== Polar metabolites in human 786-O renal carcinoma cells compared with HK2 kidney epithelial cells ==

786-O is a clear cell renal cell carcinoma line that lacks functional VHL, so hypoxia-inducible factor signalling (mainly HIF-2α) is constitutively active; HK2 is an immortalised, non-cancerous human proximal tubule line used as a reference. Both were grown in Plasmax, a medium modelled on human plasma, and polar metabolites were extracted in proportion to cell number and measured by HILIC LC-MS. The two lines come from different individuals and were established differently, so the comparison captures cell identity as a whole.

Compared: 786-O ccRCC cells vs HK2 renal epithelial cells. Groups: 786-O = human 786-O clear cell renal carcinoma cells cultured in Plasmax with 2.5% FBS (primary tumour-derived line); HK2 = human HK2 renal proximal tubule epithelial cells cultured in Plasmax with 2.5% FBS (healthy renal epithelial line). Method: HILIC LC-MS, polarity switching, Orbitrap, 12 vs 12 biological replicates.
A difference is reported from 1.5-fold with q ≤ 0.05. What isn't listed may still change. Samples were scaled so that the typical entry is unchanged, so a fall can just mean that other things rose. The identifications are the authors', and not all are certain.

Of 162 compounds compared, 26 were higher and 39 lower in “786-O” than in “HK2”.

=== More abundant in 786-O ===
CAR 3:0;DC: 13×, 12/12 agree; AICAR: 12×, 4/4 agree; Orotidine: 7×, 12/12 agree; Methylmalonylcarnitine or Succinylcarnitine: 4.5×, 12/12 agree; Cysteic acid: 3.3×, 12/12 agree; CAR 18:0: 3.2×, 11/12 agree; Deoxyribose 5-phosphate: 3.1×, 12/12 agree; Taurine: 3×, 12/12 agree; 2-Oxoglutaric acid: 2.9×, 12/12 agree; Inositol: 2.9×, 12/12 agree; CAR 5:0: 2.7×, 12/12 agree; Hypotaurine: 2.6×, 12/12 agree; Aconitic acid: 2.3×, 12/12 agree; 2-Hydroxyglutaric acid: 2.2×, 12/12 agree; Carnitine: 2.2×, 12/12 agree; N-Acetylhexosamine phosphate: 2.1×, 12/12 agree; N-Acetylneuraminic acid: 2.1×, 12/12 agree.
FAD: 2.1×, 12/12 agree; Mevalonate 5-pyrophosphate: 2.1×, 11/12 agree; S-Adenosylmethionine: 2×, 12/12 agree; Glucuronic acid: 2×, 12/12 agree; UMP: 2×, 12/12 agree; Pantothenic acid: 1.9×, 12/12 agree; IMP: 1.8×, 12/12 agree; NADP+: 1.7×, 12/12 agree; Dihydroorotic acid: 1.7×, 12/12 agree.

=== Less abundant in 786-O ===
Phosphocreatine: 200×, 12/12 agree; Phosphoethanolamine: 84×, 12/12 agree; N-Acetylaspartylglutamic acid: 46×, 12/12 agree; CDP-ethanolamine: 11×, 12/12 agree; Glycine: 7.9×, 12/12 agree; Cystathionine: 7.5×, 12/12 agree; N-Acetylaspartic acid: 7×, 12/12 agree; Serine: 6.7×, 12/12 agree; CDP-choline: 5.9×, 12/12 agree; S-(2-Succinyl)cysteine: 5.6×, 12/12 agree; Argininosuccinic acid: 5.1×, 12/12 agree; 4-Hydroxyproline: 4.7×, 12/12 agree; Gluconic acid: 4.4×, 12/12 agree; NADH: 3.9×, 12/12 agree; N-Acetylarginine: 3.9×, 12/12 agree; N-Acetylglutamine: 3.8×, 12/12 agree; Threonine: 3.8×, 12/12 agree.
Asparagine: 3.8×, 12/12 agree; Ornithine: 3.2×, 12/12 agree; S-Succinylglutathione: 3.1×, 12/12 agree; Alanine: 3×, 12/12 agree; N-Acetylglutamic acid: 2.9×, 12/12 agree; Ophthalmic acid: 2.8×, 12/12 agree; Glycerophosphoethanolamine: 2.7×, 12/12 agree; Glycerol 3-phosphate: 2.6×, 12/12 agree; N-Acetylmethionine: 2.4×, 12/12 agree; Methionine: 2.1×, 12/12 agree; beta-Alanine: 2×, 12/12 agree; Choline: 1.8×, 12/12 agree; Sedoheptulose 7-phosphate: 1.8×, 12/12 agree; 4-Guanidinobutanoic acid: 1.8×, 12/12 agree; Phosphocholine: 1.7×, 12/12 agree; CAR 14:0: 1.7×, 12/12 agree; 4-Hydroxyphenyllactic acid: 1.7×, 12/12 agree.
Proline: 1.6×, 12/12 agree; dATP: 1.6×, 12/12 agree; N-Acetylhistidine: 1.6×, 12/12 agree; Glycerophosphocholine: 1.5×, 12/12 agree; Glucose 1-phosphate: 1.5×, 12/12 agree.

Phosphocreatine, phosphoethanolamine and N-acetylaspartylglutamate fall by tens- to hundreds-fold in 786-O, along with serine, glycine and cystathionine. Argininosuccinate is 5-fold lower and methionine 2-fold lower, consistent with ASS1 silencing and increased methionine use in ccRCC. Nucleotide-synthesis intermediates such as AICAR and orotidine rise, as do several short-chain acylcarnitines. The 12 replicates per line come from three independent experiments, so they are repeated measurements of fewer biological replicates.